**NCU06047 – 40S ribosomal protein S2 in Neurospora crassa**

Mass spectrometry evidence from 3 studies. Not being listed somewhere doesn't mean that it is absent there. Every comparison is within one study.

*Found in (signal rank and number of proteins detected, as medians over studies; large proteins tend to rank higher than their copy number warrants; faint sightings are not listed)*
- cultured cells [rank 25 of 3200 (2 studies, 22 to 28)]
- mycelium [rank 46 of 3600 (1 study)]
- conidia [rank 94 of 3600 (1 study)]